**PA5471 – 3'-phosphate/5'-hydroxy nucleic acid ligase in Pseudomonas aeruginosa**

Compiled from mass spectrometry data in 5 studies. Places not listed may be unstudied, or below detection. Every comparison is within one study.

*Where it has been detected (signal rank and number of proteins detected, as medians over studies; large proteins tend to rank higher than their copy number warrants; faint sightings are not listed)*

- cultured cells [rank 2600 of 3800 (4 studies, 1700 to 2800)]

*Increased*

- Pseudomonas aeruginosa PAO1 cells grown in LB | 60 min vs 0 min after spectinomycin, in wild type | 3.6-fold (n=3)
- Pseudomonas aeruginosa PAO1 cells grown in LB | 60 min vs 0 min after spectinomycin, in lon disruption mutant | 2.5-fold (n=3)